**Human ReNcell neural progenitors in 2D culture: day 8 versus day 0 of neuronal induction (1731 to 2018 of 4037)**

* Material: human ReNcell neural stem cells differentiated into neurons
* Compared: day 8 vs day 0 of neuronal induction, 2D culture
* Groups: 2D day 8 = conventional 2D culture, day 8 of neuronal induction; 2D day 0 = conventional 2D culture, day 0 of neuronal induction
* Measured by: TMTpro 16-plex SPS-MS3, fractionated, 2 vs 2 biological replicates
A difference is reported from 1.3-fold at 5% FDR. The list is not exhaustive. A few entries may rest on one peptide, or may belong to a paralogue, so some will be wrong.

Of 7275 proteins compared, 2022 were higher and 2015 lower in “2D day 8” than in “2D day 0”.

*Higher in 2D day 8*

| Gene | Description | Fold change |
| --- | --- | --- |
| HSPG2 | Basement membrane-specific heparan sulfate proteoglycan core protein | 2× |
| ITGB4 | Integrin beta-4 | 2× |
| GPR89B | Golgi pH regulator B | 2× |
| ACAD11 | Acyl-CoA dehydrogenase family member 11 | 2× |
| EFCAB7 | EF-hand calcium-binding domain-containing protein 7 | 2× |
| KAZN | Kazrin | 2× |
| TXNRD3 | Thioredoxin reductase 3 | 2× |
| ACOT1 | Acyl-coenzyme A thioesterase 1 | 2× |
| PFN2 | Profilin-2 | 2× |
| MTARC1 | Mitochondrial amidoxime-reducing component 1 | 2× |
| NHERF1 | Na(+)/H(+) exchange regulatory cofactor NHE-RF1 | 2× |
| GAN | Gigaxonin | 2× |
| PHACTR4 | Phosphatase and actin regulator 4 | 2× |
| PEX16 | Peroxisomal membrane protein PEX16 | 2× |
| ARSB | Arylsulfatase B | 2× |
| SNX15 | Sorting nexin-15 | 2× |
| MAP2K6 | Dual specificity mitogen-activated protein kinase kinase 6 | 2× |
| LYPLAL1 | Lysophospholipase-like protein 1 | 2× |
| DTD2 | D-aminoacyl-tRNA deacylase 2 | 2× |
| AGL | Glycogen debranching enzyme | 2× |
| MYORG | Myogenesis-regulating glycosidase | 2× |
| MAPK1 | Mitogen-activated protein kinase 1 | 2× |
| CPVL | Probable serine carboxypeptidase CPVL | 2× |
| LRRN2 | Leucine-rich repeat neuronal protein 2 | 2× |
| PTK7 | Inactive tyrosine-protein kinase 7 | 2× |
| PC | Pyruvate carboxylase, mitochondrial | 2× |
| SCRIB | Protein scribble homolog | 2× |
| GYG1 | Glycogenin-1 | 2× |
| IFIH1 | Interferon-induced helicase C domain-containing protein 1 | 2× |
| DIP2C | Disco-interacting protein 2 homolog C | 2× |
| GPC2 | Glypican-2 | 2× |
| FEZ1 | Fasciculation and elongation protein zeta-1 | 2× |
| TSPAN6 | Tetraspanin-6 | 2× |
| ARPIN | Arpin | 2× |
| RIDA | 2-iminobutanoate/2-iminopropanoate deaminase | 2× |
| CRYZ | Quinone oxidoreductase | 2× |
| RAB3A | Ras-related protein Rab-3A | 2× |
| GNPTG | N-acetylglucosamine-1-phosphotransferase subunit gamma | 2× |
| C11orf54 | Ester hydrolase C11orf54 | 2× |
| SPATA21 | Spermatogenesis-associated protein 21 | 2× |
| PEX11B | Peroxisomal membrane protein 11B | 1.9× |
| ITM2C | Integral membrane protein 2C | 1.9× |
| STX12 | Syntaxin-12 | 1.9× |
| WIPI1 | WD repeat domain phosphoinositide-interacting protein 1 | 1.9× |
| PEX19 | Peroxisomal biogenesis factor 19 | 1.9× |
| IFT80 | Intraflagellar transport protein 80 homolog | 1.9× |
| CNP | 2',3'-cyclic-nucleotide 3'-phosphodiesterase | 1.9× |
| BRSK2 | Serine/threonine-protein kinase BRSK2 | 1.9× |
| PPP2R5A | Serine/threonine-protein phosphatase 2A 56 kDa regulatory subunit alpha isoform | 1.9× |
| PRDX5 | Peroxiredoxin-5, mitochondrial | 1.9× |
| RALB | Ras-related protein Ral-B | 1.9× |
| DVL3 | Segment polarity protein dishevelled homolog DVL-3 | 1.9× |
| SNX14 | Sorting nexin-14 | 1.9× |
| GSTZ1 | Maleylacetoacetate isomerase | 1.9× |
| RHOQ | Rho-related GTP-binding protein RhoQ | 1.9× |
| GNA13 | Guanine nucleotide-binding protein subunit alpha-13 | 1.9× |
| TPST1 | Protein-tyrosine sulfotransferase 1 | 1.9× |
| TBCEL | Tubulin-specific chaperone cofactor E-like protein | 1.9× |
| SLC38A3 | Sodium-coupled neutral amino acid transporter 3 | 1.9× |
| MAPK3 | Mitogen-activated protein kinase 3 | 1.9× |
| C1orf198 | Uncharacterized protein C1orf198 | 1.9× |
| KCTD18 | BTB/POZ domain-containing protein KCTD18 | 1.9× |
| SEL1L | Protein sel-1 homolog 1 | 1.9× |
| NAPB | Beta-soluble NSF attachment protein | 1.9× |
| DNAJC5 | DnaJ homolog subfamily C member 5 | 1.9× |
| PCIF1 | mRNA (2'-O-methyladenosine-N(6)-)-methyltransferase | 1.9× |
| ROGDI | Protein rogdi homolog | 1.9× |
| IDH1 | Isocitrate dehydrogenase [NADP] cytoplasmic | 1.9× |
| GNAQ | Guanine nucleotide-binding protein G(q) subunit alpha | 1.9× |
| CD47 | Leukocyte surface antigen CD47 | 1.9× |
| ARHGEF11 | Rho guanine nucleotide exchange factor 11 | 1.9× |
| MAVS | Mitochondrial antiviral-signaling protein | 1.9× |
| LMCD1 | LIM and cysteine-rich domains protein 1 | 1.9× |
| FBXL17 | F-box/LRR-repeat protein 17 | 1.9× |
| CDIPT | CDP-diacylglycerol--inositol 3-phosphatidyltransferase | 1.9× |
| RPS6KC1 | Ribosomal protein S6 kinase delta-1 | 1.9× |
| TUBB2B | Tubulin beta-2B chain | 1.9× |
| SBF1 | Myotubularin-related protein 5 | 1.9× |
| SCRN2 | Secernin-2 | 1.9× |
| TUBB3 | Tubulin beta-3 chain | 1.9× |
| OSBPL1A | Oxysterol-binding protein-related protein 1 | 1.9× |
| SCAMP4 | Secretory carrier-associated membrane protein 4 | 1.9× |
| EMD | Emerin | 1.9× |
| TRIM16 | Tripartite motif-containing protein 16 | 1.9× |
| RGS20 | Regulator of G-protein signaling 20 | 1.9× |
| MAPDA | N6-Methyl-AMP deaminase | 1.9× |
| NPAS3 | Neuronal PAS domain-containing protein 3 | 1.9× |
| CAPN5 | Calpain-5 | 1.9× |
| RAP2C | Ras-related protein Rap-2c | 1.9× |
| ACBD7 | Acyl-CoA-binding domain-containing protein 7 | 1.9× |
| TNFAIP2 | Tumor necrosis factor alpha-induced protein 2 | 1.9× |
| PALMD | Palmdelphin | 1.9× |
| SMUG1 | Single-strand selective monofunctional uracil DNA glycosylase | 1.9× |
| GALM | Galactose mutarotase | 1.9× |
| PTER | N-acetyltaurine hydrolase | 1.9× |
| ERAP2 | Endoplasmic reticulum aminopeptidase 2 | 1.9× |
| ABCD3 | ATP-binding cassette sub-family D member 3 | 1.9× |
| ACTMAP | Actin maturation protease | 1.9× |
| APOBEC3F | DNA dC->dU-editing enzyme APOBEC-3F | 1.9× |
| TMCO3 | Transmembrane and coiled-coil domain-containing protein 3 | 1.9× |
| ARL3 | ADP-ribosylation factor-like protein 3 | 1.9× |
| WDR91 | WD repeat-containing protein 91 | 1.9× |
| HAGH | Hydroxyacylglutathione hydrolase, mitochondrial | 1.9× |
| KRAS | GTPase KRas | 1.9× |
| AIDA | Axin interactor, dorsalization-associated protein | 1.9× |
| MAP3K5 | Mitogen-activated protein kinase kinase kinase 5 | 1.9× |
| NEK9 | Serine/threonine-protein kinase Nek9 | 1.9× |
| MGST1 | Microsomal glutathione S-transferase 1 | 1.9× |
| C1orf43 | Protein C1orf43 | 1.9× |
| CBLB | E3 ubiquitin-protein ligase CBL-B | 1.9× |
| HDHD3 | Haloacid dehalogenase-like hydrolase domain-containing protein 3 | 1.9× |
| DMAC2L | ATP synthase subunit s, mitochondrial | 1.9× |
| MCCC1 | Methylcrotonoyl-CoA carboxylase subunit alpha, mitochondrial | 1.9× |
| ACP2 | Lysosomal acid phosphatase | 1.9× |
| RNF31 | E3 ubiquitin-protein ligase RNF31 | 1.9× |
| WFS1 | Wolframin | 1.9× |
| RFX4 | Transcription factor RFX4 | 1.9× |
| PIP4K2B | Phosphatidylinositol 5-phosphate 4-kinase type-2 beta | 1.9× |
| SEPTIN8 | Septin-8 | 1.9× |
| HP1BP3 | Heterochromatin protein 1-binding protein 3 | 1.9× |
| USP54 | Ubiquitin carboxyl-terminal hydrolase 54 | 1.9× |
| KCND3 | A-type voltage-gated potassium channel KCND3 | 1.9× |
| TFE3 | Transcription factor E3 | 1.9× |
| C4orf36 | Uncharacterized protein C4orf36 | 1.9× |
| BCR | Breakpoint cluster region protein | 1.9× |
| CHID1 | Chitinase domain-containing protein 1 | 1.9× |
| SIRT5 | NAD-dependent protein deacylase sirtuin-5, mitochondrial | 1.9× |
| TMEM17 | Transmembrane protein 17 | 1.9× |
| PITPNA | Phosphatidylinositol transfer protein alpha isoform | 1.9× |
| RUSF1 | RUS family member 1 | 1.9× |
| UTRN | Utrophin | 1.9× |
| WIPI2 | WD repeat domain phosphoinositide-interacting protein 2 | 1.9× |
| GABARAPL2 | Gamma-aminobutyric acid receptor-associated protein-like 2 | 1.9× |
| TCTN1 | Tectonic-1 | 1.9× |
| USP8 | Ubiquitin carboxyl-terminal hydrolase 8 | 1.9× |
| ERMP1 | Endoplasmic reticulum metallopeptidase 1 | 1.9× |
| TOM1 | Target of Myb1 membrane trafficking protein | 1.9× |
| EHHADH | Peroxisomal bifunctional enzyme | 1.9× |
| CKM | Creatine kinase M-type | 1.9× |
| ATP2B1 | Plasma membrane calcium-transporting ATPase 1 | 1.9× |
| INPPL1 | Phosphatidylinositol 3,4,5-trisphosphate 5-phosphatase 2 | 1.9× |
| CADM4 | Cell adhesion molecule 4 | 1.9× |
| MTCL3 | Microtubule cross-linking factor 3 | 1.9× |
| FAHD2A | Oxaloacetate tautomerase FAHD2A, mitochondrial | 1.9× |

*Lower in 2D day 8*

| Gene | Protein | Fold change |
| --- | --- | --- |
| CPSF3 | Cleavage and polyadenylation specificity factor subunit 3 | 1.8× |
| TOP1 | DNA topoisomerase 1 | 1.8× |
| CACYBP | Calcyclin-binding protein | 1.8× |
| PPIL2 | RING-type E3 ubiquitin-protein ligase PPIL2 | 1.8× |
| EEF2 | Elongation factor 2 | 1.8× |
| NFU1 | NFU1 iron-sulfur cluster scaffold homolog, mitochondrial | 1.8× |
| FOXK2 | Forkhead box protein K2 | 1.8× |
| C18orf21 | UPF0711 protein C18orf21 | 1.8× |
| ATP6V0A2 | V-type proton ATPase 116 kDa subunit a 2 | 1.8× |
| ORC5 | Origin recognition complex subunit 5 | 1.8× |
| EXOC6 | Exocyst complex component 6 | 1.8× |
| MRPS27 | Small ribosomal subunit protein mS27 | 1.8× |
| CUTC | Copper homeostasis protein cutC homolog | 1.8× |
| GPKOW | G-patch domain and KOW motifs-containing protein | 1.8× |
| TXNL4B | Thioredoxin-like protein 4B | 1.8× |
| SRA1 | Steroid receptor RNA activator 1 | 1.8× |
| IRF2BP2 | Interferon regulatory factor 2-binding protein 2 | 1.8× |
| EIF4E2 | Eukaryotic translation initiation factor 4E type 2 | 1.8× |
| PLRG1 | Pleiotropic regulator 1 | 1.8× |
| EIF4E | Eukaryotic translation initiation factor 4E | 1.8× |
| MRPS25 | Small ribosomal subunit protein mS25 | 1.8× |
| ZNF330 | Zinc finger protein 330 | 1.8× |
| TNIP1 | TNFAIP3-interacting protein 1 | 1.8× |
| URB1 | Nucleolar pre-ribosomal-associated protein 1 | 1.8× |
| THUMPD2 | U6 snRNA (guanine-N(2))-methyltransferase THUMPD2 | 1.8× |
| ZBTB11 | Zinc finger and BTB domain-containing protein 11 | 1.8× |
| PXDN | Peroxidasin homolog | 1.8× |
| TXNDC8 | Thioredoxin domain-containing protein 8 | 1.8× |
| LDHA | L-lactate dehydrogenase A chain | 1.8× |
| MRPL24 | Large ribosomal subunit protein uL24m | 1.8× |
| MRPS33 | Small ribosomal subunit protein mS33 | 1.8× |
| RPS19BP1 | Active regulator of SIRT1 | 1.8× |
| MED26 | Mediator of RNA polymerase II transcription subunit 26 | 1.8× |
| ZNF280D | Zinc finger protein 280D | 1.8× |
| RIPOR1 | Rho family-interacting cell polarization regulator 1 | 1.8× |
| ZNF48 | Zinc finger protein 48 | 1.8× |
| MRPS23 | Small ribosomal subunit protein mS23 | 1.8× |
| THADA | tRNA (32-2'-O)-methyltransferase regulator THADA | 1.8× |
| FTSJ3 | pre-rRNA 2'-O-ribose RNA methyltransferase FTSJ3 | 1.8× |
| TTC27 | Tetratricopeptide repeat protein 27 | 1.8× |
| PAF1 | RNA polymerase II-associated factor 1 homolog | 1.8× |
| DAZAP1 | DAZ-associated protein 1 | 1.8× |
| COLGALT1 | Procollagen galactosyltransferase 1 | 1.8× |
| RBM7 | RNA-binding protein 7 | 1.8× |
| RPP40 | Ribonuclease P protein subunit p40 | 1.8× |
| RPS10 | Small ribosomal subunit protein eS10 | 1.8× |
| FBLIM1 | Filamin-binding LIM protein 1 | 1.8× |
| POLR2G | DNA-directed RNA polymerase II subunit RPB7 | 1.8× |
| BAG4 | BAG family molecular chaperone regulator 4 | 1.8× |
| RPS19 | Small ribosomal subunit protein eS19 | 1.8× |
| PFKFB4 | 6-phosphofructo-2-kinase/fructose-2,6-bisphosphatase 4 | 1.8× |
| RAD1 | Cell cycle checkpoint protein RAD1 | 1.8× |
| MYOF | Myoferlin | 1.8× |
| SHROOM2 | Protein Shroom2 | 1.8× |
| DGCR8 | Microprocessor complex subunit DGCR8 | 1.8× |
| RASSF8 | Ras association domain-containing protein 8 | 1.8× |
| POLR3F | DNA-directed RNA polymerase III subunit RPC6 | 1.8× |
| LUC7L3 | Luc7-like protein 3 | 1.8× |
| ARPC1B | Actin-related protein 2/3 complex subunit 1B | 1.8× |
| MRE11 | Double-strand break repair protein MRE11 | 1.8× |
| TSR3 | 18S rRNA aminocarboxypropyltransferase | 1.8× |
| FAU | Ubiquitin-like FUBI-ribosomal protein eS30 fusion protein | 1.8× |
| LSM11 | U7 snRNA-associated Sm-like protein LSm11 | 1.8× |
| STK10 | Serine/threonine-protein kinase 10 | 1.8× |
| EIF3M | Eukaryotic translation initiation factor 3 subunit M | 1.8× |
| NSUN4 | 5-cytosine rRNA methyltransferase NSUN4 | 1.8× |
| LPIN1 | Phosphatidate phosphatase LPIN1 | 1.8× |
| DDX27 | Probable ATP-dependent RNA helicase DDX27 | 1.8× |
| UTP23 | rRNA-processing protein UTP23 homolog | 1.8× |
| BUD13 | BUD13 homolog | 1.8× |
| ZMYM1 | Zinc finger MYM-type protein 1 | 1.8× |
| CHML | Rab proteins geranylgeranyltransferase component A 2 | 1.8× |
| RMND5A | E3 ubiquitin-protein transferase RMND5A | 1.8× |
| FKBP4 | Peptidyl-prolyl cis-trans isomerase FKBP4 | 1.7× |
| UBR5 | E3 ubiquitin-protein ligase UBR5 | 1.7× |
| TIMM13 | Mitochondrial import inner membrane translocase subunit Tim13 | 1.7× |
| CCDC12 | Coiled-coil domain-containing protein 12 | 1.7× |
| SCARB1 | Scavenger receptor class B member 1 | 1.7× |
| MRPS9 | Small ribosomal subunit protein uS9m | 1.7× |
| MRPS2 | Small ribosomal subunit protein uS2m | 1.7× |
| SMARCD2 | SWI/SNF-related matrix-associated actin-dependent regulator of chromatin subfamily D member 2 | 1.7× |
| AATF | Protein AATF | 1.7× |
| PAPOLG | Poly(A) polymerase gamma | 1.7× |
| TRAF4 | TNF receptor-associated factor 4 | 1.7× |
| SMC5 | Structural maintenance of chromosomes protein 5 | 1.7× |
| NSL1 | Kinetochore-associated protein NSL1 homolog | 1.7× |
| EIF3B | Eukaryotic translation initiation factor 3 subunit B | 1.7× |
| CWF19L1 | CWF19-like protein 1 | 1.7× |
| AHSA1 | Activator of 90 kDa heat shock protein ATPase homolog 1 | 1.7× |
| NCOR2 | Nuclear receptor corepressor 2 | 1.7× |
| FADS2 | Acyl-CoA 6-desaturase | 1.7× |
| PPHLN1 | Periphilin-1 | 1.7× |
| GTF2H3 | General transcription factor IIH subunit 3 | 1.7× |
| CDK2AP1 | Cyclin-dependent kinase 2-associated protein 1 | 1.7× |
| TWSG1 | Twisted gastrulation protein homolog 1 | 1.7× |
| EHMT2 | Histone-lysine N-methyltransferase EHMT2 | 1.7× |
| SMN1 | Survival motor neuron protein | 1.7× |
| PUS3 | tRNA pseudouridine(38/39) synthase | 1.7× |
| NVL | Nuclear valosin-containing protein-like | 1.7× |
| FBXL19 | F-box/LRR-repeat protein 19 | 1.7× |
| NMD3 | 60S ribosomal export protein NMD3 | 1.7× |
| MYO1B | Unconventional myosin-Ib | 1.7× |
| WAC | WW domain-containing adapter protein with coiled-coil | 1.7× |
| WDR70 | WD repeat-containing protein 70 | 1.7× |
| UBE2I | SUMO-conjugating enzyme UBC9 | 1.7× |
| C9orf78 | Splicing factor C9orf78 | 1.7× |
| NPRL3 | GATOR1 complex protein NPRL3 | 1.7× |
| RPS6KA4 | Ribosomal protein S6 kinase alpha-4 | 1.7× |
| PTX3 | Pentraxin-related protein PTX3 | 1.7× |
| HAUS6 | HAUS augmin-like complex subunit 6 | 1.7× |
| RPRD1A | Regulation of nuclear pre-mRNA domain-containing protein 1A | 1.7× |
| HEATR6 | HEAT repeat-containing protein 6 | 1.7× |
| TSPYL1 | Testis-specific Y-encoded-like protein 1 | 1.7× |
| CHST11 | Carbohydrate sulfotransferase 11 | 1.7× |
| MRRF | Ribosome-recycling factor, mitochondrial | 1.7× |
| RPL27 | Large ribosomal subunit protein eL27 | 1.7× |
| PUS7L | Pseudouridylate synthase PUS7L | 1.7× |
| RPLP0 | Large ribosomal subunit protein uL10 | 1.7× |
| NDUFA3 | NADH dehydrogenase [ubiquinone] 1 alpha subcomplex subunit 3 | 1.7× |
| RNF126 | E3 ubiquitin-protein ligase RNF126 | 1.7× |
| NTMT1 | N-terminal Xaa-Pro-Lys N-methyltransferase 1 | 1.7× |
| THOC6 | THO complex subunit 6 | 1.7× |
| MEF2D | Myocyte-specific enhancer factor 2D | 1.7× |
| PRRC2B | Protein PRRC2B | 1.7× |
| CTR9 | RNA polymerase-associated protein CTR9 homolog | 1.7× |
| IWS1 | Protein IWS1 homolog | 1.7× |
| FPGS | Folylpolyglutamate synthase, mitochondrial | 1.7× |
| SMARCA5 | SWI/SNF-related matrix-associated actin-dependent regulator of chromatin subfamily A member 5 | 1.7× |
| DHCR24 | Delta(24)-sterol reductase | 1.7× |
| RPS20 | Small ribosomal subunit protein uS10 | 1.7× |
| MRM3 | rRNA methyltransferase 3, mitochondrial | 1.7× |
| DHX8 | ATP-dependent RNA helicase DHX8 | 1.7× |
| CCDC85B | Coiled-coil domain-containing protein 85B | 1.7× |
| NDUFAF4 | NADH dehydrogenase [ubiquinone] 1 alpha subcomplex assembly factor 4 | 1.7× |
| NUDT15 | Nucleotide triphosphate diphosphatase NUDT15 | 1.7× |
| GTF2H5 | General transcription factor IIH subunit 5 | 1.7× |
| MTERF4 | Transcription termination factor 4, mitochondrial | 1.7× |
| SNRPE | Small nuclear ribonucleoprotein E | 1.7× |
| PARN | Poly(A)-specific ribonuclease PARN | 1.7× |
| RPL12 | Large ribosomal subunit protein uL11 | 1.7× |
| PSME3IP1 | PSME3-interacting protein | 1.7× |
| HNRNPF | Heterogeneous nuclear ribonucleoprotein F | 1.7× |
| IBTK | Inhibitor of Bruton tyrosine kinase | 1.7× |
| PHAX | Phosphorylated adapter RNA export protein | 1.7× |